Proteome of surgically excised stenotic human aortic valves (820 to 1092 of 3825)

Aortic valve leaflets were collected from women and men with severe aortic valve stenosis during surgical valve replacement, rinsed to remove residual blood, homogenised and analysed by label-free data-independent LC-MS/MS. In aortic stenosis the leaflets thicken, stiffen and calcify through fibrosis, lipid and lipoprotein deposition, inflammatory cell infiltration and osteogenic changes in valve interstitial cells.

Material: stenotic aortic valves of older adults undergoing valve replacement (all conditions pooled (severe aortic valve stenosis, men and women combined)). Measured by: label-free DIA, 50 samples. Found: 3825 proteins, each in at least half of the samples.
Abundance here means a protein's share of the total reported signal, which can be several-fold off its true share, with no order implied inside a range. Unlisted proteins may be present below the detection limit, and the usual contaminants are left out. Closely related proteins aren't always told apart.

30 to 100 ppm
AARS1 Alanine--tRNA ligase, cytoplasmic
ACO1 Cytoplasmic aconitate hydratase
ACTR1A Alpha-centractin
ADAMTSL4 ADAMTS-like protein 4
AHNAK2 Protein AHNAK2
AIF1 Allograft inflammatory factor 1
AK2 Adenylate kinase 2, mitochondrial
AKR7A2 Aflatoxin B1 aldehyde reductase member 2
ALAD Delta-aminolevulinic acid dehydratase
ALDH6A1 Methylmalonate-semialdehyde/malonate-semialdehyde dehydrogenase [acylating], mitochondrial
ANTXR1 Anthrax toxin receptor 1
AP1B1 AP-1 complex subunit beta-1
APEX1 DNA repair nuclease/redox regulator APEX1
APPL1 DCC-interacting protein 13-alpha
ARCN1 Coatomer subunit delta
ARF6 ADP-ribosylation factor 6
ARL3 ADP-ribosylation factor-like protein 3
ARL8B ADP-ribosylation factor-like protein 8B
ARPC5L Actin-related protein 2/3 complex subunit 5-like protein
ASAH1 Acid ceramidase
ATP1B3 Sodium/potassium-transporting ATPase subunit beta-3
ATP2A2 Sarcoplasmic/endoplasmic reticulum calcium ATPase 2
ATP6V0D1 V-type proton ATPase subunit d 1
BPGM Bisphosphoglycerate mutase
C11orf54 Ester hydrolase C11orf54
CACNA2D1 Voltage-dependent calcium channel subunit alpha-2/delta-1
CAMK2D Calcium/calmodulin-dependent protein kinase type II subunit delta
CBR3 Carbonyl reductase [NADPH] 3
CCN2 CCN family member 2
CCT4 T-complex protein 1 subunit delta
CCT6B T-complex protein 1 subunit zeta-2
CCT7 T-complex protein 1 subunit eta
CD109 CD109 antigen
CFHR4 Complement factor H-related protein 4
CHCHD3 MICOS complex subunit MIC19
CHMP4B Charged multivesicular body protein 4b
CILP2 Cartilage intermediate layer protein 2
CIRBP Cold-inducible RNA-binding protein
CNN2 Calponin-2
CNP 2',3'-cyclic-nucleotide 3'-phosphodiesterase
CNPY2 Protein canopy homolog 2
COPB1 Coatomer subunit beta
COX5A Cytochrome c oxidase subunit 5A, mitochondrial
COX7A2 Cytochrome c oxidase subunit 7A2, mitochondrial
CPN1 Carboxypeptidase N catalytic chain
CPQ Carboxypeptidase Q
CRKL Crk-like protein
CTSF Cathepsin F
CYB5A Cytochrome b5
CYB5R1 NADH-cytochrome b5 reductase 1
CYBRD1 Plasma membrane ascorbate-dependent reductase CYBRD1
DBNL Drebrin-like protein
DCTN1 Dynactin subunit 1
DDAH1 N(G),N(G)-dimethylarginine dimethylaminohydrolase 1
DDTL/DDT D-dopachrome decarboxylase-like protein
DDX39B Spliceosome RNA helicase DDX39B
DDX6 Probable ATP-dependent RNA helicase DDX6
DECR1 2,4-dienoyl-CoA reductase [(3E)-enoyl-CoA-producing], mitochondrial
DHX9 ATP-dependent RNA helicase A
DLST Dihydrolipoyllysine-residue succinyltransferase component of 2-oxoglutarate dehydrogenase complex, mitochondrial
DNPEP Aspartyl aminopeptidase
DYNC1LI2 Cytoplasmic dynein 1 light intermediate chain 2
ECHS1 Enoyl-CoA hydratase, mitochondrial
EEA1 Early endosome antigen 1
EFEMP2 EGF-containing fibulin-like extracellular matrix protein 2
EIF4A2 Eukaryotic initiation factor 4A-II
ELOB Elongin-B
EMD Emerin
ENG Endoglin
ENO2 Gamma-enolase
ERGIC1 Endoplasmic reticulum-Golgi intermediate compartment protein 1
ERH Enhancer of rudimentary homolog
ERLIN2 Erlin-2
ETFA Electron transfer flavoprotein subunit alpha, mitochondrial
FAM3C Protein FAM3C
FAP Prolyl endopeptidase FAP
FBXO2 F-box only protein 2
FCGRT IgG receptor FcRn large subunit p51
FDPS Farnesyl pyrophosphate synthase
FERMT2/FERMT1 Fermitin family homolog 2
FETUB Fetuin-B
FKBP9 Peptidyl-prolyl cis-trans isomerase FKBP9
FLNB Filamin-B
FRZB Secreted frizzled-related protein 3
FUBP1 Far upstream element-binding protein 1
G6PD Glucose-6-phosphate 1-dehydrogenase
GAA Lysosomal alpha-glucosidase
GALK1 Galactokinase
GAP43 Neuromodulin
GATD3 Glutamine amidotransferase-like class 1 domain-containing protein 3, mitochondrial
GBE1 1,4-alpha-glucan-branching enzyme
GET3 ATPase GET3
GLG1 Golgi apparatus protein 1
GMPPB Mannose-1-phosphate guanylyltransferase catalytic subunit beta
GNAI3 Guanine nucleotide-binding protein G(i) subunit alpha-3
GNG2 Guanine nucleotide-binding protein G(I)/G(S)/G(O) subunit gamma-2
GOT2 Aspartate aminotransferase, mitochondrial
GPC1 Glypican-1
GPX4 Phospholipid hydroperoxide glutathione peroxidase GPX4
GRB2 Growth factor receptor-bound protein 2
GRHPR Glyoxylate reductase/hydroxypyruvate reductase
GRN Progranulin
GSTM2 Glutathione S-transferase Mu 2
GYG1 Glycogenin-1
H3-3A Histone H3.3
HAAO 3-hydroxyanthranilate 3,4-dioxygenase
HAGH Hydroxyacylglutathione hydrolase, mitochondrial
HAPLN3 Hyaluronan and proteoglycan link protein 3
HCLS1 Hematopoietic lineage cell-specific protein
HDGF Hepatoma-derived growth factor
HEBP2 Heme-binding protein 2
HLA-DRA HLA class II histocompatibility antigen, DR alpha chain
HM13 Signal peptide peptidase
HNMT Histamine N-methyltransferase
HNRNPA0 Heterogeneous nuclear ribonucleoprotein A0
HNRNPA1 Heterogeneous nuclear ribonucleoprotein A1
HNRNPH1 Heterogeneous nuclear ribonucleoprotein H
HNRNPH3 Heterogeneous nuclear ribonucleoprotein H3
HNRNPL Heterogeneous nuclear ribonucleoprotein L
HNRNPU Heterogeneous nuclear ribonucleoprotein U
HPR Haptoglobin-related protein
HPRT1 Hypoxanthine-guanine phosphoribosyltransferase
HTRA3 Serine protease HTRA3
HYOU1 Hypoxia up-regulated protein 1
IDH2 Isocitrate dehydrogenase [NADP], mitochondrial
IGFBP5 Insulin-like growth factor-binding protein 5
IGHV1-2 Immunoglobulin heavy variable 1-2
IGHV3-38 Probable non-functional immunoglobulin heavy variable 3-38
IGKV1-5 Immunoglobulin kappa variable 1-5
IGKV2D-29/IGKV2-29 Immunoglobulin kappa variable 2D-29
IGKV3-7 Probable non-functional immunoglobulin kappa variable 3-7
IGLV1-40 Immunoglobulin lambda variable 1-40
IGLV3-10 Immunoglobulin lambda variable 3-10
IGLV5-39/IGLV5-45 Immunoglobulin lambda variable 5-39
ILF2 Interleukin enhancer-binding factor 2
ILF3 Interleukin enhancer-binding factor 3
IMMT MICOS complex subunit MIC60
IMPA1 Inositol monophosphatase 1
IQGAP3/IQGAP2/IQGAP1 Ras GTPase-activating-like protein IQGAP3
IST1 IST1 homolog
KHDRBS1 KH domain-containing, RNA-binding, signal transduction-associated protein 1
KPNB1 Importin subunit beta-1
LAMB1 Laminin subunit beta-1
LAMC1 Laminin subunit gamma-1
LAMP2 Lysosome-associated membrane glycoprotein 2
LAMTOR3 Ragulator complex protein LAMTOR3
LNPK Endoplasmic reticulum junction formation protein lunapark
LRRC59 Leucine-rich repeat-containing protein 59
LSM3 U6 snRNA-associated Sm-like protein LSm3
LTBP4 Latent-transforming growth factor beta-binding protein 4
LXN Latexin
LYPLA1 Acyl-protein thioesterase 1
MBNL2/MBNL1 Muscleblind-like protein 2
MCAM Cell surface glycoprotein MUC18
MIA Melanoma-derived growth regulatory protein
MPST 3-mercaptopyruvate sulfurtransferase
MRGPRF Mas-related G-protein coupled receptor member F
MT-CO2 Cytochrome c oxidase subunit 2
MTHFD1 C-1-tetrahydrofolate synthase, cytoplasmic
MYADM Myeloid-associated differentiation marker
MYH11 Myosin-11
MYOF Myoferlin
NCL Nucleolin
NDRG2 Protein NDRG2
NDUFAB1 Acyl carrier protein, mitochondrial
NEDD8 Ubiquitin-like protein NEDD8
NIBAN1 Protein Niban 1
NID2 Nidogen-2
NME1 Nucleoside diphosphate kinase A
NPEPPSL1/NPEPPS Puromycin-sensitive aminopeptidase-like protein
NQO2 Ribosyldihydronicotinamide dehydrogenase [quinone]
NUDT5 ADP-sugar pyrophosphatase
NUP214 Nuclear pore complex protein Nup214
OGDH 2-oxoglutarate dehydrogenase complex component E1
OTUB1 Ubiquitin thioesterase OTUB1
PAFAH1B1 Platelet-activating factor acetylhydrolase IB subunit beta
PALLD Palladin
PARVA Alpha-parvin
PCMT1 Protein-L-isoaspartate(D-aspartate) O-methyltransferase
PDCD6 Programmed cell death protein 6
PDGFRB Platelet-derived growth factor receptor beta
PGM5 Phosphoglucomutase-like protein 5
PGRMC2 Membrane-associated progesterone receptor component 2
PHPT1 14 kDa phosphohistidine phosphatase
PLPBP Pyridoxal phosphate homeostasis protein
PNP Purine nucleoside phosphorylase
PODN Podocan
PODXL Podocalyxin
PPP1CB Serine/threonine-protein phosphatase PP1-beta catalytic subunit
PPP1CC/PPP1CA/PPP1CB Serine/threonine-protein phosphatase PP1-gamma catalytic subunit
PRAF2 PRA1 family protein 2
PSMA3 Proteasome subunit alpha type-3
PSMB7 Proteasome subunit beta type-7
PSMB9 Proteasome subunit beta type-9
PSMC3 26S proteasome regulatory subunit 6A
PSMD9 26S proteasome non-ATPase regulatory subunit 9
PSME2 Proteasome activator complex subunit 2
PTBP1 Polypyrimidine tract-binding protein 1
PTGIS Prostacyclin synthase
PTGR1 Prostaglandin reductase 1
PTMS Parathymosin
PTPA Serine/threonine-protein phosphatase 2A activator
PTPN11 Tyrosine-protein phosphatase non-receptor type 11
PXDN Peroxidasin homolog
PYGB Glycogen phosphorylase, brain form
RAC2 Ras-related C3 botulinum toxin substrate 2
RANBP1 Ran-specific GTPase-activating protein
RBBP9 Serine hydrolase RBBP9
REXO2 Oligoribonuclease, mitochondrial
RNASE1 Ribonuclease pancreatic
RNPEP Aminopeptidase B
RPL10A Large ribosomal subunit protein uL1
RPL13 Large ribosomal subunit protein eL13
RPL13AP3/RPL13A Putative ribosomal protein uL13-like
RPL14 Large ribosomal subunit protein eL14
RPL15 Large ribosomal subunit protein eL15
RPL17 Large ribosomal subunit protein uL22
RPL18 Large ribosomal subunit protein eL18
RPL22 Large ribosomal subunit protein eL22
RPL27 Large ribosomal subunit protein eL27
RPL38 Large ribosomal subunit protein eL38
RPL7A Large ribosomal subunit protein eL8
RPL9 Large ribosomal subunit protein uL6
RPS10 Small ribosomal subunit protein eS10
RPS23 Small ribosomal subunit protein uS12
RUVBL2 RuvB-like 2
SAMHD1 Deoxynucleoside triphosphate triphosphohydrolase SAMHD1
SARNP SAP domain-containing ribonucleoprotein
SARS1 Serine--tRNA ligase, cytoplasmic
SCARB2 Lysosome membrane protein 2
SDHA Succinate dehydrogenase [ubiquinone] flavoprotein subunit, mitochondrial
SEC22B Vesicle-trafficking protein SEC22b
SEC61B Protein transport protein Sec61 subunit beta
SEMA3C Semaphorin-3C
SEPTIN11 Septin-11
SEPTIN8 Septin-8
SERPINB9 Serpin B9
SERPINI2/SERPINB1/SERPINB8/… Serpin I2
SLC25A6 ADP/ATP translocase 3
SLC44A2 Choline transporter-like protein 2
SMOC1 SPARC-related modular calcium-binding protein 1
SND1 Staphylococcal nuclease domain-containing protein 1
SNRPD1 Small nuclear ribonucleoprotein Sm D1
SNRPD3 Small nuclear ribonucleoprotein Sm D3
SNX18 Sorting nexin-18
SPON1 Spondin-1
SRP9 Signal recognition particle 9 kDa protein
SRPX2 Sushi repeat-containing protein SRPX2
SRSF3 Serine/arginine-rich splicing factor 3
ST13P4/ST13 Putative protein FAM10A4
STAT1 Signal transducer and activator of transcription 1-alpha/beta
STAT3 Signal transducer and activator of transcription 3
STEAP3 Metalloreductase STEAP3
STT3A Dolichyl-diphosphooligosaccharide--protein glycosyltransferase subunit STT3A
SULF1 Extracellular sulfatase Sulf-1
SULT1A1 Sulfotransferase 1A1
SUSD2 Sushi domain-containing protein 2
TM9SF2 Transmembrane 9 superfamily member 2
TMED9 Transmembrane emp24 domain-containing protein 9
TMEM109 Voltage-gated monoatomic cation channel TMEM109
TNFSF13 Tumor necrosis factor ligand superfamily member 13
TPPP3 Tubulin polymerization-promoting protein family member 3
TRIM28 Transcription intermediary factor 1-beta
TSN Translin
TSPAN8 Tetraspanin-8
TUBB2B Tubulin beta-2B chain
TUBB3 Tubulin beta-3 chain
TXNDC12 Thioredoxin domain-containing protein 12
VAPA Vesicle-associated membrane protein-associated protein A
VAPB Vesicle-associated membrane protein-associated protein B/C
VKORC1 Vitamin K epoxide reductase complex subunit 1
VPS29 Vacuolar protein sorting-associated protein 29
VPS35 Vacuolar protein sorting-associated protein 35